**SCS7 – Ceramide very long chain fatty acid hydroxylase SCS7 in Saccharomyces cerevisiae [Q03529]**

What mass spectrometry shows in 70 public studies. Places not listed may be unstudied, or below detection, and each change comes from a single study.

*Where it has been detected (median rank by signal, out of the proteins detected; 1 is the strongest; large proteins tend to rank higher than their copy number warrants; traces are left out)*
cultured cells [no. 1400 of 3300 (55 studies, middle half 1000 to 1800)]

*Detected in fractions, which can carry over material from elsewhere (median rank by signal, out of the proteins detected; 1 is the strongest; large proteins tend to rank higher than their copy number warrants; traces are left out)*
cultured cells, vacuolar membrane [no. 130 of 2600 (1 study)]
cultured cells, ER membranes, Rtn1 immunoisolation [no. 110 of 1600 (1 study)]
cultured cells, ER membranes, Elo3 immunoisolation [no. 130 of 2100 (1 study)]
cultured cells, 6,000 g pellet [no. 320 of 4000 (1 study)]
cultured cells, vacuoles [no. 240 of 2100 (1 study)]
cultured cells, 3,000 g pellet [no. 450 of 3900 (1 study)]
cultured cells, 12,000 g pellet [no. 470 of 3600 (1 study)]
cultured cells, 1,000 g pellet [no. 490 of 3900 (1 study)]
cultured cells, insoluble fraction [no. 510 of 3000 (2 studies, 500 to 510)]
cultured cells, carbonate-washed membranes [no. 520 of 2900 (1 study)]
cultured cells, mitochondria [no. 580 of 2900 (2 studies, 320 to 830)]
cultured cells, nucleus [no. 930 of 3400 (1 study)]

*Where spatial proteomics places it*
endoplasmic reticulum [yeast cells]

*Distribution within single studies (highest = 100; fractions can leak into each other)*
fractions of cultured cells: ER membranes, Rtn1 immunoisolation 100, carbonate-washed membranes 14, crude membranes 6, whole 3
fractions of cultured cells: 6,000 g pellet 100, 3,000 g pellet 87, 1,000 g pellet 72, 12,000 g pellet 53, down to 78,000 g pellet 1

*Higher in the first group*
Saccharomyces cerevisiae P1 strain colonies grown 4 days on GMA medium; whi2 deletion vs wild type: 1.7× (n=3)
Saccharomyces cerevisiae P1 strain colonies grown 4 days on GMA medium; psr1 psr2 double deletion vs wild type: 2.1× (n=3)
Saccharomyces cerevisiae BY4741 yeast cells; spe1 deletion vs wild type, both under 6 h nitrogen starvation: 2.7× (n=4)
Saccharomyces cerevisiae cells grown on synthetic minimal glucose medium for 24 h; PMR1 deletion vs wild type: 2× (n=3)

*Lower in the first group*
whole-cell extract of alpha-factor G1-arrested Saccharomyces cerevisiae cells; Zeocin vs untreated, in arp8 deletion cells: 1.4× (n=3)
Saccharomyces cerevisiae cells; 42 °C for 60 min vs 25 °C, wild type: 2× (n=3)
Saccharomyces cerevisiae cells; Hsf1 depletion with Msn2/Msn4 deletion vs wild type, at 37 °C for 60 min: 1.7× (n=3)
Saccharomyces cerevisiae BY4741 rrp6 deletion cells vs Saccharomyces cerevisiae BY4741 wild-type cells; rrp6 deletion vs wild type, both naive: 1.5× (n=4)
Saccharomyces cerevisiae BY4741 cells grown in YPD; 41°C for 4 h vs 25°C, in wild-type: 1.9× (n=3)
Saccharomyces cerevisiae BY4741 cells; 2 h glycerol at 37°C vs glucose, wild type: 1.6× (n=4)
clarified lysate of Saccharomyces cerevisiae BY4742 cells from log-phase culture; desiccated and rehydrated soluble fraction vs total lysate: 2.6× (n=3)
Saccharomyces cerevisiae cells; ethanol vs glucose as carbon source, wild type: 3× (n=4)
whole cells of Saccharomyces cerevisiae strain BY4741; oleate vs glucose as carbon source: 1.9× (n=4)
haploid Saccharomyces cerevisiae cells grown in SCD medium; glucose starvation in SC medium for 20 h vs exponential growth in glucose medium: 1.6× (n=4)
haploid Saccharomyces cerevisiae cells grown in SCD medium; prior heat shock vs no heat shock, 20 h glucose starvation: 2× (n=4)
haploid Saccharomyces cerevisiae cells grown in SCD medium; prior heat shock vs no heat shock, 1 h glucose starvation with antimycin A: 1.6× (n=4)

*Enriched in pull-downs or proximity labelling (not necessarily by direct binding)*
anti-ALFA pull-downs from Saccharomyces cerevisiae cells; ALFA-tagged Lcb1 pull-down vs untagged control pull-down: 3× (n=3)
anti-ALFA pull-downs from Saccharomyces cerevisiae cells; ALFA-tagged Lcb1 lacking transmembrane helix 1 pull-down vs untagged control pull-down: 3.2× (n=3)

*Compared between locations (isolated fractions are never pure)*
Saccharomyces cerevisiae cells expressing Elo3 bait grown in SCD complete medium; Elo3-isolated ER membranes vs whole cell lysate: 39× higher (n=3)
Saccharomyces cerevisiae cells expressing Rtn1 bait grown in SCD complete medium; Rtn1-isolated ER membranes vs whole cell lysate: 31× higher (n=3)

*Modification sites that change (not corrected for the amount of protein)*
T8 phosphorylation (Q03529): Saccharomyces cerevisiae wild-type cells grown in synthetic dextrose complete medium; nitrogen starvation vs exponential growth, wild type: 1.8× higher (n=6)